# Sus scrofa ALOX5AP, Arachidonate 5-lipoxygenase-activating protein [A0A4X1TIT9]

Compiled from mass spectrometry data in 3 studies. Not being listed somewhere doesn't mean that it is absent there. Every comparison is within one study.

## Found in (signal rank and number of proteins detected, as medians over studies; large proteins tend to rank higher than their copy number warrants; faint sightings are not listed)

lung  no. 880 of 6100 (1 study)
lung  no. 1300 of 4600 (1 study)

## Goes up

240 days vs 60 days of age, in backfat of Ningxiang barrow pigs: 1.4-fold (n=3)